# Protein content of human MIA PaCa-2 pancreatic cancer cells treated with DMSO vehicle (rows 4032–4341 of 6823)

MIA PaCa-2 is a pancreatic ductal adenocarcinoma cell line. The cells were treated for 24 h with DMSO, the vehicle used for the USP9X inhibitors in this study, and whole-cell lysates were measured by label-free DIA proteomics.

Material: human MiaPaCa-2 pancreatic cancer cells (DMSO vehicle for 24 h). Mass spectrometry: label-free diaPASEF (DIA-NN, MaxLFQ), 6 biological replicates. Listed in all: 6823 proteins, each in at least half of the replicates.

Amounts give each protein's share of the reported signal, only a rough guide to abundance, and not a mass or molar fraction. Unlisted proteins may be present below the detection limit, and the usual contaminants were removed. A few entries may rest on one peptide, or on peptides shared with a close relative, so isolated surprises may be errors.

Inositol polyphosphate 5-phosphatase K (INPP5K) [Q9BT40]: 26 ppm; Ran-binding protein 9 (RANBP9) [Q96S59]: 26 ppm; Small ribosomal subunit protein uS5m (MRPS5) [P82675]: 26 ppm; Transmembrane protein 181 (TMEM181) [Q9P2C4]: 26 ppm; Ubiquitin carboxyl-terminal hydrolase MINDY-3 (MINDY3) [Q9H8M7]: 26 ppm; Heat shock factor protein 1 (HSF1) [Q00613]: 26 ppm; Arf-GAP with SH3 domain, ANK repeat and PH domain-containing protein 2 (ASAP2/ASAP1) [O43150]: 26 ppm; Isobutyryl-CoA dehydrogenase, mitochondrial (ACAD8) [Q9UKU7]: 26 ppm; Zinc finger protein 579 (ZNF579) [Q8NAF0]: 26 ppm; Gasdermin-E (GSDME) [O60443]: 26 ppm; DGAT1/2-independent enzyme synthesizing storage lipids (TMEM68) [Q96MH6]: 26 ppm; Guanine nucleotide-binding protein G(t) subunit alpha-2 (GNAT2) [P19087]: 26 ppm; AMSH-like protease (STAMBPL1) [Q96FJ0]: 26 ppm; Antigen peptide transporter 1 (TAP1) [Q03518]: 26 ppm; General transcription factor 3C polypeptide 2 (GTF3C2) [Q8WUA4]: 26 ppm; Acyl-coenzyme A thioesterase THEM4 (THEM4) [Q5T1C6]: 26 ppm; Putative ATP-dependent RNA helicase DHX57 (DHX57/DHX29) [Q6P158]: 25 ppm; 2-aminoethanethiol dioxygenase (ADO) [Q96SZ5]: 25 ppm; Formin-binding protein 4 (FNBP4) [Q8N3X1]: 25 ppm; RNA binding motif protein, X-linked-like-1 (RBMXL1) [Q96E39]: 25 ppm; Integrator complex subunit 4 (INTS4) [Q96HW7]: 25 ppm; Tumor protein p63-regulated gene 1-like protein (TPRG1L) [Q5T0D9]: 25 ppm.
E3 ubiquitin-protein ligase BRE1A (RNF20) [Q5VTR2]: 25 ppm; Serine/threonine-protein phosphatase 2A 65 kDa regulatory subunit A beta isoform (PPP2R1B) [P30154]: 25 ppm; CD82 antigen (CD82) [P27701]: 25 ppm; Uncharacterized protein C1orf122 (C1orf122) [Q6ZSJ8]: 25 ppm; Solute carrier family 12 member 5 (SLC12A5/SLC12A4) [Q9H2X9]: 25 ppm; Protein UXT (UXT) [Q9UBK9]: 25 ppm; Cyclin-L1 (CCNL1) [Q9UK58]: 25 ppm; Sodium-coupled neutral amino acid transporter 7 (SLC38A7) [Q9NVC3]: 25 ppm; Kinesin-like protein KIF2C (KIF2C) [Q99661]: 25 ppm; Zinc finger protein 800 (ZNF800) [Q2TB10]: 25 ppm; V-type proton ATPase 116 kDa subunit a 2 (ATP6V0A2) [Q9Y487]: 25 ppm; Plasminogen receptor (KT) (PLGRKT) [Q9HBL7]: 25 ppm; Cytoplasmic FMR1-interacting protein 2 (CYFIP2) [Q96F07]: 25 ppm; Transcription elongation factor SPT4 (SUPT4H1) [P63272]: 25 ppm; Adenylate kinase isoenzyme 6 (AK6) [Q9Y3D8]: 25 ppm; MAP kinase-activated protein kinase 5 (MAPKAPK5) [Q8IW41]: 25 ppm; RNA-binding protein 5 (RBM5) [P52756]: 25 ppm; Tumor necrosis factor receptor superfamily member 10A (TNFRSF10A) [O00220]: 25 ppm; Conserved oligomeric Golgi complex subunit 5 (COG5) [Q9UP83]: 25 ppm; GPN-loop GTPase 1 (GPN1) [Q9HCN4]: 25 ppm; Endoribonuclease YbeY (YBEY) [P58557]: 25 ppm; Neuroplastin (NPTN) [Q9Y639]: 25 ppm.
Cyclin-G-associated kinase (GAK) [O14976]: 25 ppm; Receptor-type tyrosine-protein phosphatase alpha (PTPRA) [P18433]: 25 ppm; DDB1- and CUL4-associated factor 7 (DCAF7) [P61962]: 25 ppm; Selenoprotein F (SELENOF) [O60613]: 25 ppm; Nucleolar protein 9 (NOP9) [Q86U38]: 25 ppm; Mitogen-activated protein kinase 9 (MAPK9) [P45984]: 25 ppm; SURP and G-patch domain-containing protein 1 (SUGP1) [Q8IWZ8]: 25 ppm; CCR4-NOT transcription complex subunit 2 (CNOT2) [Q9NZN8]: 25 ppm; Liprin-beta-1 (PPFIBP1) [Q86W92]: 25 ppm; Integrator complex subunit 9 (INTS9) [Q9NV88]: 25 ppm; Rab5 GDP/GTP exchange factor (RABGEF1) [Q9UJ41]: 25 ppm; DnaJ homolog subfamily B member 4 (DNAJB4) [Q9UDY4]: 25 ppm; CGG triplet repeat-binding protein 1 (CGGBP1) [Q9UFW8]: 25 ppm; 7-methylguanosine phosphate-specific 5'-nucleotidase (NT5C3B) [Q969T7]: 25 ppm; Frataxin, mitochondrial (FXN) [Q16595]: 25 ppm; Dol-P-Man:Man(5)GlcNAc(2)-PP-Dol alpha-1,3-mannosyltransferase (ALG3) [Q92685]: 25 ppm; PIN2/TERF1-interacting telomerase inhibitor 1 (PINX1) [Q96BK5]: 25 ppm; Nuclear valosin-containing protein-like (NVL) [O15381]: 25 ppm; Transmembrane ascorbate-dependent reductase CYB561 (CYB561) [P49447]: 25 ppm; Trafficking protein particle complex subunit 11 (TRAPPC11) [Q7Z392]: 25 ppm; Small kinetochore-associated protein (KNSTRN) [Q9Y448]: 25 ppm; Wings apart-like protein homolog (WAPL) [Q7Z5K2]: 25 ppm.
LanC-like protein 2 (LANCL2) [Q9NS86]: 25 ppm; Exportin-4 (XPO4) [Q9C0E2]: 25 ppm; Zinc finger MIZ domain-containing protein 2 (ZMIZ2/ZMIZ1) [Q8NF64]: 25 ppm; NAD(P) transhydrogenase, mitochondrial (NNT) [Q13423]: 25 ppm; Rho GTPase-activating protein 35 (ARHGAP35) [Q9NRY4]: 25 ppm; tRNA-splicing endonuclease subunit Sen34 (TSEN34) [Q9BSV6]: 25 ppm; Ribonuclease H2 subunit A (RNASEH2A) [O75792]: 25 ppm; Cysteine-rich PDZ-binding protein (CRIPT) [Q9P021]: 25 ppm; Helicase-like transcription factor (HLTF) [Q14527]: 25 ppm; Claudin domain-containing protein 1 (CLDND1) [Q9NY35]: 25 ppm; Protein polybromo-1 (PBRM1) [Q86U86]: 25 ppm; Leucine-rich repeat-containing protein 57 (LRRC57) [Q8N9N7]: 25 ppm; Transmembrane protein 115 (TMEM115) [Q12893]: 25 ppm; Translocating chain-associated membrane protein 2 (TRAM2) [Q15035]: 25 ppm; Nesprin-2 (SYNE2) [Q8WXH0]: 25 ppm; Transmembrane protein 120A (TMEM120A) [Q9BXJ8]: 25 ppm; Receptor-type tyrosine-protein phosphatase S (PTPRS) [Q13332]: 25 ppm; ER degradation-enhancing alpha-mannosidase-like protein 3 (EDEM3) [Q9BZQ6]: 25 ppm; Ubiquitin carboxyl-terminal hydrolase 22 (USP22) [Q9UPT9]: 25 ppm; CXXC-type zinc finger protein 1 (CXXC1) [Q9P0U4]: 25 ppm; NTF2-related export protein 2 (NXT2/NXT1) [Q9NPJ8]: 25 ppm; Calcium-independent phospholipase A2-gamma (PNPLA8) [Q9NP80]: 25 ppm.
CCN family member 1 (CCN1) [O00622]: 25 ppm; tRNA wybutosine-synthesizing protein 5 (TYW5) [A2RUC4]: 25 ppm; Microtubule-associated protein 1B (MAP1B) [P46821]: 25 ppm; Vesicle-associated membrane protein 8 (VAMP8) [Q9BV40]: 25 ppm; DnaJ homolog subfamily C member 16 (DNAJC16) [Q9Y2G8]: 25 ppm; Metalloendopeptidase OMA1, mitochondrial (OMA1) [Q96E52]: 25 ppm; Cytosolic 5'-nucleotidase 3A (NT5C3A) [Q9H0P0]: 25 ppm; Thrombospondin-1 (THBS1) [P07996]: 25 ppm; CCR4-NOT transcription complex subunit 7 (CNOT7) [Q9UIV1]: 25 ppm; Adenosine deaminase (ADA) [P00813]: 25 ppm; Zinc finger protein 22 (ZNF22) [P17026]: 25 ppm; Leucine zipper protein 1 (LUZP1) [Q86V48]: 25 ppm; Zinc finger CCCH domain-containing protein 13 (ZC3H13) [Q5T200]: 25 ppm; Sentrin-specific protease 6 (SENP6) [Q9GZR1]: 25 ppm; Ras GTPase-activating protein 1 (RASA1) [P20936]: 25 ppm; POU domain, class 2, transcription factor 1 (POU2F1) [P14859]: 25 ppm; Integrator complex subunit 5 (INTS5) [Q6P9B9]: 24 ppm; Ubiquitin carboxyl-terminal hydrolase 4 (USP4/USP15) [Q13107]: 24 ppm; Reticulophagy regulator 3 (RETREG3) [Q86VR2]: 24 ppm; Polyhomeotic-like protein 2 (PHC2) [Q8IXK0]: 24 ppm; Oxysterol-binding protein-related protein 1 (OSBPL1A) [Q9BXW6]: 24 ppm; Nondiscriminating glutamyl-tRNA synthetase EARS2, mitochondrial (EARS2) [Q5JPH6]: 24 ppm.
Vesicle-associated membrane protein 5 (VAMP5) [O95183]: 24 ppm; Serine/threonine-protein kinase VRK2 (VRK2) [Q86Y07]: 24 ppm; Probable ribonuclease ZC3H12C (ZC3H12C) [Q9C0D7]: 24 ppm; Egl nine homolog 1 (EGLN1) [Q9GZT9]: 24 ppm; Alpha-adducin (ADD1) [P35611]: 24 ppm; GPI-anchor transamidase component GPAA1 (GPAA1) [O43292]: 24 ppm; WD repeat-containing protein 13 (WDR13) [Q9H1Z4]: 24 ppm; Neurogenic locus notch homolog protein 1 (NOTCH1/NOTCH2) [P46531]: 24 ppm; Regulator of G-protein signaling 10 (RGS10) [O43665]: 24 ppm; Calcium uptake protein 1, mitochondrial (MICU1) [Q9BPX6]: 24 ppm; Conserved oligomeric Golgi complex subunit 7 (COG7) [P83436]: 24 ppm; Complex I intermediate-associated protein 30, mitochondrial (NDUFAF1) [Q9Y375]: 24 ppm; Protein ecdysoneless homolog (ECD) [O95905]: 24 ppm; Protein DOP1B (DOP1B) [Q9Y3R5]: 24 ppm; Coiled-coil domain-containing protein 91 (CCDC91) [Q7Z6B0]: 24 ppm; BLOC-2 complex member HPS3 (HPS3) [Q969F9]: 24 ppm; Mothers against decapentaplegic homolog 3 (SMAD3/SMAD2/SMAD5) [P84022]: 24 ppm; Torsin-2A (TOR2A) [Q5JU69]: 24 ppm; Prolyl endopeptidase-like (PREPL) [Q4J6C6]: 24 ppm; Ubiquitin thioesterase otulin (OTULIN) [Q96BN8]: 24 ppm; DNA-directed RNA polymerase III subunit RPC1 (POLR3A) [O14802]: 24 ppm; E3 ubiquitin-protein ligase HECTD1 (HECTD1) [Q9ULT8]: 24 ppm.
Plexin-B2 (PLXNB2) [O15031]: 24 ppm; Tyrosine-protein kinase receptor UFO (AXL) [P30530]: 24 ppm; Renin receptor (ATP6AP2) [O75787]: 24 ppm; PDZ and LIM domain protein 2 (PDLIM2) [Q96JY6]: 24 ppm; DNA polymerase delta subunit 2 (POLD2) [P49005]: 24 ppm; Histone deacetylase complex subunit SAP130 (SAP130) [Q9H0E3]: 24 ppm; Ubiquinol-cytochrome c reductase complex assembly factor 1 (UQCC1) [Q9NVA1]: 24 ppm; Sedoheptulokinase (SHPK) [Q9UHJ6]: 24 ppm; F-BAR domain only protein 2 (FCHO2) [Q0JRZ9]: 24 ppm; Mitochondrial tRNA-specific 2-thiouridylase 1 (TRMU) [O75648]: 24 ppm; Transmembrane protein 179B (TMEM179B) [Q7Z7N9]: 24 ppm; Helicase MOV-10 (MOV10) [Q9HCE1]: 24 ppm; Kinase D-interacting substrate of 220 kDa (KIDINS220) [Q9ULH0]: 24 ppm; R3H domain-containing protein 4 (R3HDM4) [Q96D70]: 24 ppm; MHC class II regulatory factor RFX1 (RFX1) [P22670]: 24 ppm; Serine/threonine-protein kinase Nek3 (NEK3) [P51956]: 24 ppm; ATP synthase mitochondrial F1 complex assembly factor 2 (ATPAF2) [Q8N5M1]: 24 ppm; Kelch-like ECH-associated protein 1 (KEAP1) [Q14145]: 24 ppm; Sodium/myo-inositol cotransporter (SLC5A3) [P53794]: 24 ppm; WD repeat-containing protein 11 (WDR11) [Q9BZH6]: 24 ppm; Trafficking protein particle complex subunit 12 (TRAPPC12) [Q8WVT3]: 24 ppm; Putative ribosomal RNA-processing protein 7 homolog B (RRP7BP/RRP7A) [Q9NSQ0]: 24 ppm.
PRKC apoptosis WT1 regulator protein (PAWR) [Q96IZ0]: 24 ppm; Adenosine 5'-monophosphoramidase HINT2 (HINT2) [Q9BX68]: 24 ppm; Histone acetyltransferase KAT6A (KAT6A) [Q92794]: 24 ppm; RING finger protein 214 (RNF214) [Q8ND24]: 24 ppm; Phosphatidylinositol 5-phosphate 4-kinase type-2 alpha (PIP4K2A) [P48426]: 24 ppm; BLOC-1-related complex subunit 5 (BORCS5) [Q969J3]: 24 ppm; mRNA export factor GLE1 (GLE1) [Q53GS7]: 24 ppm; Protein kinase C alpha type (PRKCA) [P17252]: 24 ppm; Small ribosomal subunit protein uS12m (MRPS12) [O15235]: 24 ppm; ATP-dependent RNA helicase DDX55 (DDX55) [Q8NHQ9]: 24 ppm; Probable RNA-binding protein 19 (RBM19) [Q9Y4C8]: 24 ppm; G-protein-signaling modulator 1 (GPSM1) [Q86YR5]: 24 ppm; Dual specificity mitogen-activated protein kinase kinase 4 (MAP2K4) [P45985]: 24 ppm; Nucleus accumbens-associated protein 1 (NACC1) [Q96RE7]: 24 ppm; Zinc finger MYM-type protein 4 (ZMYM4) [Q5VZL5]: 24 ppm; Phosphatidylserine decarboxylase proenzyme, mitochondrial (PISD) [Q9UG56]: 24 ppm; ADP-ribosylation factor-binding protein GGA3 (GGA3) [Q9NZ52]: 24 ppm; Epsin-1 (EPN1) [Q9Y6I3]: 24 ppm; Choline/ethanolamine transporter FLVCR1 (FLVCR1) [Q9Y5Y0]: 24 ppm; E3 ubiquitin-protein ligase TRIM33 (TRIM33) [Q9UPN9]: 24 ppm; Histone-lysine N-methyltransferase 2A (KMT2A) [Q03164]: 24 ppm; Ribonuclease H2 subunit C (RNASEH2C) [Q8TDP1]: 24 ppm.
N-myc-interactor (NMI) [Q13287]: 24 ppm; Coiled-coil domain-containing protein 137 (CCDC137) [Q6PK04]: 24 ppm; Serine racemase (SRR) [Q9GZT4]: 24 ppm; F-box only protein 6 (FBXO6) [Q9NRD1]: 24 ppm; Ceramide transfer protein (CERT1) [Q9Y5P4]: 24 ppm; Plexin-A1 (PLXNA1) [Q9UIW2]: 24 ppm; Ribosomal protein eL22-like (RPL22L1) [Q6P5R6]: 24 ppm; Growth/differentiation factor 15 (GDF15) [Q99988]: 24 ppm; Tetratricopeptide repeat protein 17 (TTC17) [Q96AE7]: 24 ppm; Cell cycle control protein 50A (TMEM30A) [Q9NV96]: 24 ppm; Sodium/hydrogen exchanger 6 (SLC9A6) [Q92581]: 24 ppm; Protein sel-1 homolog 1 (SEL1L) [Q9UBV2]: 24 ppm; Pericentriolar material 1 protein (PCM1) [Q15154]: 24 ppm; Kinesin-like protein KIF11 (KIF11) [P52732]: 24 ppm; Cytosolic iron-sulfur assembly component 2A (CIAO2A) [Q9H5X1]: 24 ppm; UDP-galactose translocator (SLC35A2) [P78381]: 24 ppm; Nuclear respiratory factor 1 (NRF1) [Q16656]: 24 ppm; Neuronal calcium sensor 1 (NCS1) [P62166]: 23 ppm; Perilipin-2 (PLIN2) [Q99541]: 23 ppm; TATA box-binding protein-like 1 (TBPL1) [P62380]: 23 ppm; Chromatin-remodeling ATPase INO80 (INO80) [Q9ULG1]: 23 ppm; Vesicle transport protein SFT2C (SFT2D3) [Q587I9]: 23 ppm.
Alpha-endosulfine (ENSA/ARPP19) [O43768]: 23 ppm; Deubiquitinating protein VCPIP1 (VCPIP1) [Q96JH7]: 23 ppm; PHD finger protein 23 (PHF23) [Q9BUL5]: 23 ppm; Protein Churchill (CHURC1) [Q8WUH1]: 23 ppm; Phosphatidylinositol-3,5-bisphosphate 3-phosphatase MTMR14 (MTMR14) [Q8NCE2]: 23 ppm; Hydroxymethylglutaryl-CoA synthase, cytoplasmic (HMGCS1) [Q01581]: 23 ppm; Mediator of RNA polymerase II transcription subunit 15 (MED15) [Q96RN5]: 23 ppm; Inactive tyrosine-protein kinase PRAG1 (PRAG1) [Q86YV5]: 23 ppm; E3 ubiquitin-protein ligase HECTD3 (HECTD3) [Q5T447]: 23 ppm; rRNA methyltransferase 1, mitochondrial (MRM1) [Q6IN84]: 23 ppm; Receptor expression-enhancing protein 4 (REEP4) [Q9H6H4]: 23 ppm; Tissue factor pathway inhibitor (TFPI) [P10646]: 23 ppm; GRB10-interacting GYF protein 1 (GIGYF1) [O75420]: 23 ppm; Gigaxonin (GAN) [Q9H2C0]: 23 ppm; Golgin subfamily A member 1 (GOLGA1) [Q92805]: 23 ppm; Spermatogenesis-defective protein 39 homolog (VIPAS39) [Q9H9C1]: 23 ppm; Rho guanine nucleotide exchange factor 7 (ARHGEF7) [Q14155]: 23 ppm; NK-tumor recognition protein (NKTR) [P30414]: 23 ppm; C2 domain-containing protein 5 (C2CD5) [Q86YS7]: 23 ppm; GDP-fucose transporter 1 (SLC35C1) [Q96A29]: 23 ppm; Glycosaminoglycan xylosylkinase (FAM20B) [O75063]: 23 ppm; 5'-3' exoribonuclease 1 (XRN1) [Q8IZH2]: 23 ppm.
Alpha-globin transcription factor CP2 (TFCP2) [Q12800]: 23 ppm; TBC1 domain family member 5 (TBC1D5) [Q92609]: 23 ppm; 5'(3')-deoxyribonucleotidase, cytosolic type (NT5C) [Q8TCD5]: 23 ppm; SHC SH2 domain-binding protein 1 (SHCBP1) [Q8NEM2]: 23 ppm; D-2-hydroxyglutarate dehydrogenase, mitochondrial (D2HGDH) [Q8N465]: 23 ppm; Epidermal growth factor receptor kinase substrate 8 (EPS8) [Q12929]: 23 ppm; Cysteine-rich motor neuron 1 protein (CRIM1) [Q9NZV1]: 23 ppm; Zinc finger protein 66 (ZNF66/ZNF695) [Q6ZN08]: 23 ppm; Syntaxin-8 (STX8) [Q9UNK0]: 23 ppm; Mitogen-activated protein kinase kinase kinase 7 (MAP3K7) [O43318]: 23 ppm; DNA dC->dU-editing enzyme APOBEC-3B (APOBEC3B) [Q9UH17]: 23 ppm; DNA dC->dU-editing enzyme APOBEC-3C (APOBEC3C) [Q9NRW3]: 23 ppm; Protein spire homolog 1 (SPIRE1) [Q08AE8]: 23 ppm; 5'-AMP-activated protein kinase subunit gamma-2 (PRKAG2) [Q9UGJ0]: 23 ppm; Leukocyte receptor cluster member 9 (LENG9) [Q96B70]: 23 ppm; CDKN2A-interacting protein (CDKN2AIP) [Q9NXV6]: 23 ppm; tRNA (adenine(58)-N(1))-methyltransferase, mitochondrial (TRMT61B) [Q9BVS5]: 23 ppm; Trafficking protein particle complex subunit 2-like protein (TRAPPC2L) [Q9UL33]: 23 ppm; WD repeat-containing protein 48 (WDR48) [Q8TAF3]: 23 ppm; Mediator of RNA polymerase II transcription subunit 27 (MED27) [Q6P2C8]: 23 ppm; ATP-dependent RNA helicase DHX8 (DHX8) [Q14562]: 23 ppm; Dehydrogenase/reductase SDR family member 1 (DHRS1) [Q96LJ7]: 23 ppm.
COMM domain-containing protein 2 (COMMD2) [Q86X83]: 23 ppm; Disks large-associated protein 4 (DLGAP4) [Q9Y2H0]: 23 ppm; Cdc42 effector protein 1 (CDC42EP1) [Q00587]: 23 ppm; Kinesin-like protein KIF1C (KIF1C/KIF1B/KIF1A) [O43896]: 23 ppm; Nuclear receptor coactivator 4 (NCOA4) [Q13772]: 23 ppm; PIH1 domain-containing protein 1 (PIH1D1) [Q9NWS0]: 23 ppm; Casein kinase I isoform delta (CSNK1D/CSNK1E) [P48730]: 23 ppm; Phosphofurin acidic cluster sorting protein 1 (PACS1) [Q6VY07]: 23 ppm; Torsin-4A (TOR4A) [Q9NXH8]: 23 ppm; E3 ubiquitin-protein ligase ARIH1 (ARIH1) [Q9Y4X5]: 23 ppm; Protein phosphatase 1A (PPM1A) [P35813]: 23 ppm; Tyrosine-protein kinase JAK1 (JAK1) [P23458]: 23 ppm; Ribonuclease P protein subunit p14 (RPP14) [O95059]: 23 ppm; Deoxyguanosine kinase, mitochondrial (DGUOK) [Q16854]: 23 ppm; Homer protein homolog 3 (HOMER3) [Q9NSC5]: 23 ppm; Vacuolar-sorting protein SNF8 (SNF8) [Q96H20]: 23 ppm; Very large A-kinase anchor protein (CRYBG3) [Q68DQ2]: 23 ppm; Fatty acyl-CoA reductase 1 (FAR1) [Q8WVX9]: 23 ppm; Interleukin-1 receptor-associated kinase 1 (IRAK1) [P51617]: 23 ppm; TBC1 domain family member 10B (TBC1D10B) [Q4KMP7]: 23 ppm; Kinesin-associated protein 3 (KIFAP3) [Q92845]: 23 ppm; Zinc finger and BTB domain-containing protein 48 (ZBTB48) [P10074]: 23 ppm.
Translocon-associated protein subunit beta (SSR2) [P43308]: 23 ppm; Integrator complex subunit 1 (INTS1) [Q8N201]: 23 ppm; DNA-directed RNA polymerase III subunit RPC6 (POLR3F) [Q9H1D9]: 23 ppm; Intraflagellar transport protein 22 homolog (IFT22) [Q9H7X7]: 23 ppm; Surfeit locus protein 2 (SURF2) [Q15527]: 23 ppm; N-acetylgalactosamine-6-sulfatase (GALNS) [P34059]: 23 ppm; Arrestin domain-containing protein 1 (ARRDC1) [Q8N5I2]: 23 ppm; dCTP pyrophosphatase 1 (DCTPP1) [Q9H773]: 23 ppm; Delta and Notch-like epidermal growth factor-related receptor (DNER) [Q8NFT8]: 23 ppm; Zinc finger protein 384 (ZNF384) [Q8TF68]: 23 ppm; MOB kinase activator 3A (MOB3A) [Q96BX8]: 23 ppm; Paladin (PALD1) [Q9ULE6]: 23 ppm; Lysine-rich nucleolar protein 1 (KNOP1) [Q1ED39]: 23 ppm; Mediator of RNA polymerase II transcription subunit 24 (MED24) [O75448]: 23 ppm; von Willebrand factor A domain-containing protein 8 (VWA8) [A3KMH1]: 23 ppm; RNA demethylase ALKBH5 (ALKBH5) [Q6P6C2]: 23 ppm; Protein KTI12 homolog (KTI12) [Q96EK9]: 23 ppm; Conserved oligomeric Golgi complex subunit 1 (COG1) [Q8WTW3]: 23 ppm; Bromodomain adjacent to zinc finger domain protein 1A (BAZ1A) [Q9NRL2]: 23 ppm; E3 ubiquitin-protein transferase RMND5A (RMND5A) [Q9H871]: 23 ppm; Checkpoint protein HUS1 (HUS1) [O60921]: 22 ppm; Leucine-rich repeats and immunoglobulin-like domains protein 2 (LRIG2) [O94898]: 22 ppm.
Rho-related GTP-binding protein RhoB (RHOB) [P62745]: 22 ppm; RILP-like protein 1 (RILPL1) [Q5EBL4]: 22 ppm; SWI/SNF-related matrix-associated actin-dependent regulator of chromatin subfamily E member 1 (SMARCE1) [Q969G3]: 22 ppm; Serine/threonine-protein phosphatase 2A 56 kDa regulatory subunit alpha isoform (PPP2R5A) [Q15172]: 22 ppm; Sorting nexin-24 (SNX24) [Q9Y343]: 22 ppm; Transmembrane protein 87A (TMEM87A) [Q8NBN3]: 22 ppm; Protein TANC2 (TANC2) [Q9HCD6]: 22 ppm; Transmembrane reductase CYB561D2 (CYB561D2) [O14569]: 22 ppm; Dolichol-phosphate mannosyltransferase subunit 3 (DPM3) [Q9P2X0]: 22 ppm; Elongator complex protein 5 (ELP5) [Q8TE02]: 22 ppm; Actin-histidine N-methyltransferase (SETD3) [Q86TU7]: 22 ppm; Conserved oligomeric Golgi complex subunit 4 (COG4) [Q9H9E3]: 22 ppm; Chromodomain-helicase-DNA-binding protein 9 (CHD9/CHD6/CHD8/…) [Q3L8U1]: 22 ppm; Transmembrane protein 263 (TMEM263) [Q8WUH6]: 22 ppm; DET1- and DDB1-associated protein 1 (DDA1) [Q9BW61]: 22 ppm; Xyloside xylosyltransferase 1 (XXYLT1) [Q8NBI6]: 22 ppm; Ubiquitin-associated domain-containing protein 2 (UBAC2) [Q8NBM4]: 22 ppm; Protein ENL (MLLT1) [Q03111]: 22 ppm; Ceramide synthase 5 (CERS5) [Q8N5B7]: 22 ppm; Dehydrodolichyl diphosphate synthase complex subunit NUS1 (NUS1) [Q96E22]: 22 ppm; Claudin-1 (CLDN1) [O95832]: 22 ppm; Transport and Golgi organization protein 6 homolog (TANGO6) [Q9C0B7]: 22 ppm.
Soluble lamin-associated protein of 75 kDa (FAM169A) [Q9Y6X4]: 22 ppm; NAD(+) hydrolase SARM1 (SARM1) [Q6SZW1]: 22 ppm.